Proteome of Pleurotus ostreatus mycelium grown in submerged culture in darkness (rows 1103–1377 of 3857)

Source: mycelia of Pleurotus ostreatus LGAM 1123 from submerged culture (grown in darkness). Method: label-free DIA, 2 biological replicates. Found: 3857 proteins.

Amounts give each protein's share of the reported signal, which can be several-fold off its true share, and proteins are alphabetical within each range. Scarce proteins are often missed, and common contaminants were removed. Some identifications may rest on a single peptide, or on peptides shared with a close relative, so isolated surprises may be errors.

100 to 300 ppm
{"gene": "PLEOSDRAFT_1036345", "name": "DLH domain-containing protein"}
{"gene": "PLEOSDRAFT_1061978", "name": "N-acetyltransferase domain-containing protein"}
{"gene": "PLEOSDRAFT_1067985", "name": "Defective in cullin neddylation protein"}
{"gene": "PLEOSDRAFT_1088034", "name": "COesterase domain-containing protein"}
{"gene": "PLEOSDRAFT_1114576", "name": "DUF4336 domain-containing protein"}
{"gene": "PLEOSDRAFT_160378", "name": "54S ribosomal protein L4, mitochondrial"}
{"gene": "PLEOSDRAFT_50363", "name": "Pyrimidine 5-nucleotidase"}
{"gene": "PLEOSDRAFT_61627", "name": "Carbamoyl-phosphate synthase"}

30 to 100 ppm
{"gene": "AIM41", "protein": "Altered inheritance of mitochondria protein 41"}
{"gene": "COX5B", "protein": "COX5B subunit of cytochrome c oxidase"}
{"gene": "COX6B", "protein": "Cytochrome c oxidase subunit"}
{"gene": "HTP1", "protein": "Heme-thiolate peroxidase"}
{"gene": "LSM5", "protein": "U6 snRNA-associated Sm-like protein LSm5"}
{"gene": "PAC1", "protein": "Nuclear distribution protein PAC1"}
{"gene": "PLEOSDRAFT_1007677", "protein": "PIN domain-like protein"}
{"gene": "PLEOSDRAFT_1013631", "protein": "RRM domain-containing protein"}
{"gene": "PLEOSDRAFT_1025185", "protein": "Type VI secretion system baseplate subunit TssF"}
{"gene": "PLEOSDRAFT_1025853", "protein": "Extracellular protein"}
{"gene": "PLEOSDRAFT_1026709", "protein": "BHLH domain-containing protein"}
{"gene": "PLEOSDRAFT_1031207", "protein": "Dolichyl-diphosphooligosaccharide--protein glycosyltransferase subunit WBP1"}
{"gene": "PLEOSDRAFT_1031798", "protein": "Methylenetetrahydrofolate reductase"}
{"gene": "PLEOSDRAFT_1032816", "protein": "Vacuolar calcium ion transporter"}
{"gene": "PLEOSDRAFT_1033176", "protein": "Ribosome biogenesis protein NSA1"}
{"gene": "PLEOSDRAFT_1033378", "protein": "PKS_ER domain-containing protein"}
{"gene": "PLEOSDRAFT_1033965", "protein": "54S ribosomal protein L31, mitochondrial"}
{"gene": "PLEOSDRAFT_1034258", "protein": "INTRADIOL_DIOXYGENAS domain-containing protein"}
{"gene": "PLEOSDRAFT_1035867", "protein": "TIP120 domain-containing protein"}
{"gene": "PLEOSDRAFT_1036089", "protein": "G domain-containing protein"}
{"gene": "PLEOSDRAFT_1036440", "protein": "Tubulin-specific chaperone A"}
{"gene": "PLEOSDRAFT_1036786", "protein": "H/ACA ribonucleoprotein complex subunit CBF5"}
{"gene": "PLEOSDRAFT_1037674", "protein": "Glutamate--tRNA ligase"}
{"gene": "PLEOSDRAFT_1038031", "protein": "Cytochrome b5 heme-binding domain-containing protein"}
{"gene": "PLEOSDRAFT_1038295", "protein": "Actin-related protein 4"}
{"gene": "PLEOSDRAFT_1038350", "protein": "C2H2-type domain-containing protein"}
{"gene": "PLEOSDRAFT_1038658", "protein": "Vacuolar sorting protein VPS24"}
{"gene": "PLEOSDRAFT_1038820", "protein": "AA_TRNA_LIGASE_II domain-containing protein"}
{"gene": "PLEOSDRAFT_1039529", "protein": "Dolichyl-diphosphooligosaccharide--protein glycosyltransferase subunit 1"}
{"gene": "PLEOSDRAFT_1040259", "protein": "ER membrane protein complex subunit 3"}
{"gene": "PLEOSDRAFT_1041271", "protein": "Acetohydroxy-acid synthase small subunit"}
{"gene": "PLEOSDRAFT_1041327", "protein": "UV excision repair protein RAD23"}
{"gene": "PLEOSDRAFT_1041583", "protein": "Tetratricopeptide-like helical"}
{"gene": "PLEOSDRAFT_1041927", "protein": "CoA_binding domain-containing protein"}
{"gene": "PLEOSDRAFT_1042025", "protein": "Glycoside hydrolase family 92 protein"}
{"gene": "PLEOSDRAFT_1042143", "protein": "Glutaredoxin domain-containing protein"}
{"gene": "PLEOSDRAFT_1042370", "protein": "FCP1 homology domain-containing protein"}
{"gene": "PLEOSDRAFT_1042388", "protein": "ABC transporter permease"}
{"gene": "PLEOSDRAFT_1042454", "protein": "PWWP domain-containing protein"}
{"gene": "PLEOSDRAFT_1043519", "protein": "NAD(P)-bd_dom domain-containing protein"}
{"gene": "PLEOSDRAFT_1044084", "protein": "Phosphomannomutase"}
{"gene": "PLEOSDRAFT_1044428", "protein": "Ribosomal_L5_C domain-containing protein"}
{"gene": "PLEOSDRAFT_1044473", "protein": "Acyl-CoA dehydrogenase"}
{"gene": "PLEOSDRAFT_1045185", "protein": "Mediator of RNA polymerase II transcription subunit 6"}
{"gene": "PLEOSDRAFT_1046098", "protein": "Fiber protein"}
{"gene": "PLEOSDRAFT_1047050", "protein": "Maf-like protein"}
{"gene": "PLEOSDRAFT_1047685", "protein": "LPG_synthase_C domain-containing protein"}
{"gene": "PLEOSDRAFT_1048577", "protein": "Histone H2A"}
{"gene": "PLEOSDRAFT_1048760", "protein": "Sm domain-containing protein"}
{"gene": "PLEOSDRAFT_1048814", "protein": "Phospho-2-dehydro-3-deoxyheptonate aldolase"}
{"gene": "PLEOSDRAFT_1049538", "protein": "WH1-domain-containing protein"}
{"gene": "PLEOSDRAFT_1049799", "protein": "NAD(P)-binding protein"}
{"gene": "PLEOSDRAFT_1050002", "protein": "Ribosomal_L16 domain-containing protein"}
{"gene": "PLEOSDRAFT_1050332", "protein": "Ribosomal protein S8"}
{"gene": "PLEOSDRAFT_1051773", "protein": "DUF1687-domain-containing protein"}
{"gene": "PLEOSDRAFT_1051794", "protein": "MaoC-like domain-containing protein"}
{"gene": "PLEOSDRAFT_1052087", "protein": "Serine/threonine-protein phosphatase 2A 56 kDa regulatory subunit"}
{"gene": "PLEOSDRAFT_1052797", "protein": "Carboxypeptidase"}
{"gene": "PLEOSDRAFT_1053017", "protein": "Aldo_ket_red domain-containing protein"}
{"gene": "PLEOSDRAFT_1055303", "protein": "UPF0428 protein CXorf56 homolog"}
{"gene": "PLEOSDRAFT_1055991", "protein": "BAR domain-containing protein"}
{"gene": "PLEOSDRAFT_1056434", "protein": "WD40 repeat-like protein"}
{"gene": "PLEOSDRAFT_1056930", "protein": "GPI-anchored domain-containing protein"}
{"gene": "PLEOSDRAFT_1057842", "protein": "Mitochondrial Rho GTPase"}
{"gene": "PLEOSDRAFT_1058468", "protein": "ERG4/ERG24 ergosterol biosynthesis protein"}
{"gene": "PLEOSDRAFT_1058604", "protein": "Ubiquitin-like modifier-activating enzyme ATG7"}
{"gene": "PLEOSDRAFT_1060342", "protein": "Phosphoinositide phospholipase C"}
{"gene": "PLEOSDRAFT_1060713", "protein": "6,7-dimethyl-8-ribityllumazine synthase"}
{"gene": "PLEOSDRAFT_1060989", "protein": "Transcription elongation factor 1 homolog"}
{"gene": "PLEOSDRAFT_1061222", "protein": "ARM repeat-containing protein"}
{"gene": "PLEOSDRAFT_1061246", "protein": "WD_REPEATS_REGION domain-containing protein"}
{"gene": "PLEOSDRAFT_1061347", "protein": "PITH domain-containing protein"}
{"gene": "PLEOSDRAFT_1061480", "protein": "Chord-domain-containing protein"}
{"gene": "PLEOSDRAFT_1062029", "protein": "SWIRM-domain-containing protein"}
{"gene": "PLEOSDRAFT_1062194", "protein": "Tup_N domain-containing protein"}
{"gene": "PLEOSDRAFT_1062321", "protein": "Carboxypeptidase"}
{"gene": "PLEOSDRAFT_1062457", "protein": "Fe2OG dioxygenase domain-containing protein"}
{"gene": "PLEOSDRAFT_1062802", "protein": "GST N-terminal domain-containing protein"}
{"gene": "PLEOSDRAFT_1063313", "protein": "Protein kinase domain-containing protein"}
{"gene": "PLEOSDRAFT_1063742", "protein": "Deoxyhypusine synthase"}
{"gene": "PLEOSDRAFT_1063873", "protein": "Acyl-CoA dehydrogenase NM domain-like protein"}
{"gene": "PLEOSDRAFT_1063919", "protein": "Streptomycin biosynthesis protein StrI"}
{"gene": "PLEOSDRAFT_1063969", "protein": "Oxidoreductase"}
{"gene": "PLEOSDRAFT_1064474", "protein": "SET domain-containing protein"}
{"gene": "PLEOSDRAFT_1064585", "protein": "Glycoside hydrolase family 16 protein"}
{"gene": "PLEOSDRAFT_1064702", "protein": "DUF3844 domain-containing protein"}
{"gene": "PLEOSDRAFT_1064736", "protein": "Creatinase/aminopeptidase"}
{"gene": "PLEOSDRAFT_1065319", "protein": "NTP_transferase domain-containing protein"}
{"gene": "PLEOSDRAFT_1065748", "protein": "Squalene synthase"}
{"gene": "PLEOSDRAFT_1066084", "protein": "Splicing factor U2AF subunit"}
{"gene": "PLEOSDRAFT_1066187", "protein": "AAA domain-containing protein"}
{"gene": "PLEOSDRAFT_1066264", "protein": "Mitochondrial import inner membrane translocase subunit TIM23"}
{"gene": "PLEOSDRAFT_1066654", "protein": "VWFA domain-containing protein"}
{"gene": "PLEOSDRAFT_1068339", "protein": "S4 domain-containing protein"}
{"gene": "PLEOSDRAFT_1068796", "protein": "Creatinase/aminopeptidase"}
{"gene": "PLEOSDRAFT_1068809", "protein": "Serine/threonine-protein phosphatase"}
{"gene": "PLEOSDRAFT_1069043", "protein": "CAAX prenyl protease"}
{"gene": "PLEOSDRAFT_1069056", "protein": "Pre-mRNA-splicing factor PRP46"}
{"gene": "PLEOSDRAFT_1069119", "protein": "Actin-like ATPase domain-containing protein"}
{"gene": "PLEOSDRAFT_1069316", "protein": "Annexin"}
{"gene": "PLEOSDRAFT_1073244", "protein": "RRM domain-containing protein"}
{"gene": "PLEOSDRAFT_1073328", "protein": "ThiF domain-containing protein"}
{"gene": "PLEOSDRAFT_1073335", "protein": "SNF2 family N-terminal domain-containing protein"}
{"gene": "PLEOSDRAFT_1073871", "protein": "CN hydrolase domain-containing protein"}
{"gene": "PLEOSDRAFT_1074008", "protein": "Aldedh domain-containing protein"}
{"gene": "PLEOSDRAFT_1074572", "protein": "Acylaminoacyl-peptidase"}
{"gene": "PLEOSDRAFT_1074646", "protein": "Guanine nucleotide-binding protein alpha-2 subunit"}
{"gene": "PLEOSDRAFT_1074782", "protein": "Cytochrome P450"}
{"gene": "PLEOSDRAFT_1075411", "protein": "COP9 signalosome complex subunit 2"}
{"gene": "PLEOSDRAFT_1075590", "protein": "Aldo_ket_red domain-containing protein"}
{"gene": "PLEOSDRAFT_1075795", "protein": "Mob1/phocein"}
{"gene": "PLEOSDRAFT_1076641", "protein": "Cysteine--tRNA ligase"}
{"gene": "PLEOSDRAFT_1076728", "protein": "RRM domain-containing protein"}
{"gene": "PLEOSDRAFT_1076831", "protein": "RraA-like protein"}
{"gene": "PLEOSDRAFT_1076863", "protein": "SGL domain-containing protein"}
{"gene": "PLEOSDRAFT_1076966", "protein": "Alpha-mannosidase"}
{"gene": "PLEOSDRAFT_1077233", "protein": "Uso1_p115_head domain-containing protein"}
{"gene": "PLEOSDRAFT_1077434", "protein": "UBX domain-containing protein"}
{"gene": "PLEOSDRAFT_1077525", "protein": "Methylenetetrahydrofolate reductase"}
{"gene": "PLEOSDRAFT_1077568", "protein": "Sec1-like protein"}
{"gene": "PLEOSDRAFT_1077617", "protein": "Methionine aminopeptidase"}
{"gene": "PLEOSDRAFT_1077686", "protein": "HECT-type E3 ubiquitin transferase"}
{"gene": "PLEOSDRAFT_1078151", "protein": "PKS_ER domain-containing protein"}
{"gene": "PLEOSDRAFT_1078267", "protein": "ThiF domain-containing protein"}
{"gene": "PLEOSDRAFT_1078605", "protein": "IucC family-domain-containing protein"}
{"gene": "PLEOSDRAFT_1078885", "protein": "4-aminobutyrate aminotransferase"}
{"gene": "PLEOSDRAFT_1079013", "protein": "MICOS complex subunit"}
{"gene": "PLEOSDRAFT_1079957", "protein": "Peptide hydrolase"}
{"gene": "PLEOSDRAFT_1082394", "protein": "Ribosomal protein"}
{"gene": "PLEOSDRAFT_1084812", "protein": "Non-specific serine/threonine protein kinase"}
{"gene": "PLEOSDRAFT_1086107", "protein": "PCI domain-containing protein"}
{"gene": "PLEOSDRAFT_1086791", "protein": "Non-specific serine/threonine protein kinase"}
{"gene": "PLEOSDRAFT_1087939", "protein": "Epimerase domain-containing protein"}
{"gene": "PLEOSDRAFT_1087951", "protein": "Ubiquinol-cytochrome c reductase complex 6.7 kDa protein"}
{"gene": "PLEOSDRAFT_1088200", "protein": "SAM_MT_ERG6_SMT domain-containing protein"}
{"gene": "PLEOSDRAFT_1088320", "protein": "F-box domain-containing protein"}
{"gene": "PLEOSDRAFT_1088548", "protein": "Peptidase_S8 domain-containing protein"}
{"gene": "PLEOSDRAFT_1088767", "protein": "Phosphatase activator"}
{"gene": "PLEOSDRAFT_1088881", "protein": "CFEM domain-containing protein"}
{"gene": "PLEOSDRAFT_1089196", "protein": "Galactose mutarotase-like protein"}
{"gene": "PLEOSDRAFT_1089493", "protein": "Peptidase C15, pyroglutamyl peptidase I-like protein"}
{"gene": "PLEOSDRAFT_1089612", "protein": "Uncharacterized protein"}
{"gene": "PLEOSDRAFT_1089622", "protein": "W2 domain-containing protein"}
{"gene": "PLEOSDRAFT_1089687", "protein": "Coat protein"}
{"gene": "PLEOSDRAFT_1090168", "protein": "Delta 12-fatty acid desaturas-like protein"}
{"gene": "PLEOSDRAFT_1090600", "protein": "Oxysterol-binding protein"}
{"gene": "PLEOSDRAFT_1090605", "protein": "Extracellular serine-rich protein"}
{"gene": "PLEOSDRAFT_1090751", "protein": "2,4-dienoyl-CoA reductase ((3E)-enoyl-CoA-producing)"}
{"gene": "PLEOSDRAFT_1090897", "protein": "Cystathionine gamma-lyase"}
{"gene": "PLEOSDRAFT_1091329", "protein": "Superoxide dismutase"}
{"gene": "PLEOSDRAFT_1091524", "protein": "N-acetyltransferase B complex non catalytic subunit"}
{"gene": "PLEOSDRAFT_1091713", "protein": "V-type proton ATPase subunit a"}
{"gene": "PLEOSDRAFT_1092161", "protein": "Protein kinase domain-containing protein"}
{"gene": "PLEOSDRAFT_1092339", "protein": "Ribosomal protein L4"}
{"gene": "PLEOSDRAFT_1092526", "protein": "RRM domain-containing protein"}
{"gene": "PLEOSDRAFT_1092732", "protein": "Phosphotransferase"}
{"gene": "PLEOSDRAFT_1092784", "protein": "Single-stranded DNA-binding protein"}
{"gene": "PLEOSDRAFT_1092905", "protein": "Cytochrome b5 heme-binding domain-containing protein"}
{"gene": "PLEOSDRAFT_1093010", "protein": "PPM-type phosphatase domain-containing protein"}
{"gene": "PLEOSDRAFT_1093051", "protein": "Thioredoxin-like_fold domain-containing protein"}
{"gene": "PLEOSDRAFT_1093086", "protein": "Aldedh domain-containing protein"}
{"gene": "PLEOSDRAFT_1093287", "protein": "Putative NUZM, NADH-ubiquinone oxidoreductase 21.3 kDa subunit"}
{"gene": "PLEOSDRAFT_1093313", "protein": "Delta-aminolevulinic acid dehydratase"}
{"gene": "PLEOSDRAFT_1094331", "protein": "DNA-directed RNA polymerases I, II, and III subunit RPABC1"}
{"gene": "PLEOSDRAFT_1094403", "protein": "Methionine--tRNA ligase"}
{"gene": "PLEOSDRAFT_1094614", "protein": "Actin-like ATPase domain-containing protein"}
{"gene": "PLEOSDRAFT_1094621", "protein": "Peptide hydrolase"}
{"gene": "PLEOSDRAFT_1094915", "protein": "Cell morphogenesis protein"}
{"gene": "PLEOSDRAFT_1094987", "protein": "TPR_REGION domain-containing protein"}
{"gene": "PLEOSDRAFT_1095084", "protein": "Cleavage and polyadenylation specificity factor subunit 5"}
{"gene": "PLEOSDRAFT_1095211", "protein": "Thaumatin-like protein"}
{"gene": "PLEOSDRAFT_1095325", "protein": "C2H2-type domain-containing protein"}
{"gene": "PLEOSDRAFT_1095326", "protein": "PCI domain-containing protein"}
{"gene": "PLEOSDRAFT_1095923", "protein": "Vacuolar protein 8"}
{"gene": "PLEOSDRAFT_1096156", "protein": "Folylpolyglutamate synthase"}
{"gene": "PLEOSDRAFT_1096672", "protein": "Alpha/beta-hydrolase"}
{"gene": "PLEOSDRAFT_1096735", "protein": "Ferritin-like domain-containing protein"}
{"gene": "PLEOSDRAFT_1097379", "protein": "XPGI domain-containing protein"}
{"gene": "PLEOSDRAFT_1097392", "protein": "Glycerol kinase"}
{"gene": "PLEOSDRAFT_1097473", "protein": "S-adenosyl-L-methionine-dependent methyltransferase"}
{"gene": "PLEOSDRAFT_1097623", "protein": "FACT complex subunit POB3"}
{"gene": "PLEOSDRAFT_1097832", "protein": "SUN domain-containing protein"}
{"gene": "PLEOSDRAFT_1098108", "protein": "RNI-like protein"}
{"gene": "PLEOSDRAFT_1098775", "protein": "Threonine synthase"}
{"gene": "PLEOSDRAFT_1098892", "protein": "Isy1-domain-containing protein"}
{"gene": "PLEOSDRAFT_1099891", "protein": "Tryptophan--tRNA ligase"}
{"gene": "PLEOSDRAFT_1101307", "protein": "4F5 domain-containing protein"}
{"gene": "PLEOSDRAFT_1101946", "protein": "Zn(2)-C6 fungal-type domain-containing protein"}
{"gene": "PLEOSDRAFT_1103731", "protein": "IgGFc_binding domain-containing protein"}
{"gene": "PLEOSDRAFT_1104257", "protein": "EthD domain-containing protein"}
{"gene": "PLEOSDRAFT_1104824", "protein": "PC4 domain-containing protein"}
{"gene": "PLEOSDRAFT_1105557", "protein": "WD_REPEATS_REGION domain-containing protein"}
{"gene": "PLEOSDRAFT_1105862", "protein": "Alanine--glyoxylate transaminase"}
{"gene": "PLEOSDRAFT_1106887", "protein": "Metacaspase-1"}
{"gene": "PLEOSDRAFT_1107566", "protein": "DUF155 domain-containing protein"}
{"gene": "PLEOSDRAFT_1108385", "protein": "NAD(P)-bd_dom domain-containing protein"}
{"gene": "PLEOSDRAFT_1108523", "protein": "Actin-like ATPase domain-containing protein"}
{"gene": "PLEOSDRAFT_1108980", "protein": "Epimerase domain-containing protein"}
{"gene": "PLEOSDRAFT_1109530", "protein": "Imidazole acetol-phosphate transaminase"}
{"gene": "PLEOSDRAFT_1110444", "protein": "Phosphoserine transaminase"}
{"gene": "PLEOSDRAFT_1110594", "protein": "UFD1-domain-containing protein"}
{"gene": "PLEOSDRAFT_1111211", "protein": "Similar to"}
{"gene": "PLEOSDRAFT_1111277", "protein": "RNA-binding protein lark"}
{"gene": "PLEOSDRAFT_1111859", "protein": "Autophagy-related protein 27"}
{"gene": "PLEOSDRAFT_1112663", "protein": "LAG1-DNAbind-domain-containing protein"}
{"gene": "PLEOSDRAFT_1112665", "protein": "Pyridoxal phosphate phosphatase PHOSPHO2"}
{"gene": "PLEOSDRAFT_1112695", "protein": "Probable electron transfer flavoprotein subunit alpha"}
{"gene": "PLEOSDRAFT_1112721", "protein": "DUF4097 domain-containing protein"}
{"gene": "PLEOSDRAFT_1112854", "protein": "WD40 repeat-like protein"}
{"gene": "PLEOSDRAFT_1112900", "protein": "HCP-like protein"}
{"gene": "PLEOSDRAFT_1113336", "protein": "RNA polymerase II-associated protein 1"}
{"gene": "PLEOSDRAFT_1113728", "protein": "SH3_12 domain-containing protein"}
{"gene": "PLEOSDRAFT_1113795", "protein": "Citrate synthase"}
{"gene": "PLEOSDRAFT_1113817", "protein": "Rieske domain-containing protein"}
{"gene": "PLEOSDRAFT_1113947", "protein": "DUF4139 domain-containing protein"}
{"gene": "PLEOSDRAFT_1114456", "protein": "Pyr_redox_2 domain-containing protein"}
{"gene": "PLEOSDRAFT_1114460", "protein": "TcdB_toxin_midN domain-containing protein"}
{"gene": "PLEOSDRAFT_1114470", "protein": "FHA domain-containing protein"}
{"gene": "PLEOSDRAFT_1114673", "protein": "Glycogen [starch] synthase"}
{"gene": "PLEOSDRAFT_152763", "protein": "Translation machinery-associated protein 20"}
{"gene": "PLEOSDRAFT_152800", "protein": "Aldo_ket_red domain-containing protein"}
{"gene": "PLEOSDRAFT_155664", "protein": "Amp dependent CoA ligase"}
{"gene": "PLEOSDRAFT_156968", "protein": "Cystathionine gamma-synthase"}
{"gene": "PLEOSDRAFT_157761", "protein": "Metallophos domain-containing protein"}
{"gene": "PLEOSDRAFT_158438", "protein": "Isoleucine--tRNA ligase"}
{"gene": "PLEOSDRAFT_159019", "protein": "Dihydroxyacetone kinase 1"}
{"gene": "PLEOSDRAFT_160953", "protein": "Tubulin beta chain"}
{"gene": "PLEOSDRAFT_166538", "protein": "CAF1C_H4-bd domain-containing protein"}
{"gene": "PLEOSDRAFT_169991", "protein": "Glycosyltransferase family 1 protein"}
{"gene": "PLEOSDRAFT_173727", "protein": "Phenylalanine ammonia-lyase"}
{"gene": "PLEOSDRAFT_173755", "protein": "Carbohydrate-binding module family 13 protein"}
{"gene": "PLEOSDRAFT_173886", "protein": "CHZ domain-containing protein"}
{"gene": "PLEOSDRAFT_174437", "protein": "ATP-dependent 6-phosphofructokinase"}
{"gene": "PLEOSDRAFT_174947", "protein": "NmrA domain-containing protein"}
{"gene": "PLEOSDRAFT_176102", "protein": "Glutaminyl-tRNA synthetase"}
{"gene": "PLEOSDRAFT_185666", "protein": "Protein kinase domain-containing protein"}
{"gene": "PLEOSDRAFT_185722", "protein": "t-SNARE coiled-coil homology domain-containing protein"}
{"gene": "PLEOSDRAFT_19829", "protein": "CN hydrolase domain-containing protein"}
{"gene": "PLEOSDRAFT_26417", "protein": "Thymidylate synthase"}
{"gene": "PLEOSDRAFT_27293", "protein": "VWFA domain-containing protein"}
{"gene": "PLEOSDRAFT_31133", "protein": "M20_dimer domain-containing protein"}
{"gene": "PLEOSDRAFT_33258", "protein": "Mitochondrial import inner membrane translocase subunit"}
{"gene": "PLEOSDRAFT_35244", "protein": "Mitochondrial import receptor subunit TOM6 homolog"}
{"gene": "PLEOSDRAFT_36687", "protein": "Saccharopine dehydrogenase"}
{"gene": "PLEOSDRAFT_37432", "protein": "Glutamate--tRNA ligase"}
{"gene": "PLEOSDRAFT_3756", "protein": "Apple domain-containing protein"}
{"gene": "PLEOSDRAFT_38101", "protein": "Polyadenylate tail-binding protein"}
{"gene": "PLEOSDRAFT_39205", "protein": "Riboflavin kinase"}
{"gene": "PLEOSDRAFT_41480", "protein": "Aldo/keto reductase"}
{"gene": "PLEOSDRAFT_48395", "protein": "AAA domain-containing protein"}
{"gene": "PLEOSDRAFT_48409", "protein": "Methionine aminopeptidase"}
{"gene": "PLEOSDRAFT_48690", "protein": "DHHA2 domain-containing protein"}
{"gene": "PLEOSDRAFT_48867", "protein": "Pre-mRNA-splicing factor clf1"}
{"gene": "PLEOSDRAFT_48878", "protein": "Probable vacuolar protein sorting-associated protein 16 homolog"}
{"gene": "PLEOSDRAFT_49497", "protein": "Splicing factor, CC1-like protein"}
{"gene": "PLEOSDRAFT_49790", "protein": "39S ribosomal protein L40, mitochondrial"}
{"gene": "PLEOSDRAFT_49987", "protein": "S-methyl-5'-thioadenosine phosphorylase"}
{"gene": "PLEOSDRAFT_50814", "protein": "Oxidored_q6 domain-containing protein"}
{"gene": "PLEOSDRAFT_51893", "protein": "MSP domain-containing protein"}
{"gene": "PLEOSDRAFT_52030", "protein": "GPP34-domain-containing protein"}
{"gene": "PLEOSDRAFT_52248", "protein": "HTH APSES-type domain-containing protein"}
{"gene": "PLEOSDRAFT_52778", "protein": "AAA family ATPase"}
{"gene": "PLEOSDRAFT_52993", "protein": "Ubiquitin carboxyl-terminal hydrolase"}
{"gene": "PLEOSDRAFT_60689", "protein": "Striatin domain-containing protein"}
{"gene": "PLEOSDRAFT_61420", "protein": "CLASP_N domain-containing protein"}
{"gene": "PLEOSDRAFT_62301", "protein": "Endoplasmic reticulum Ca-transporting P-type ATPase"}
{"gene": "SDH3", "protein": "Cytochrome b subunit of succinate dehydrogenase SDH3"}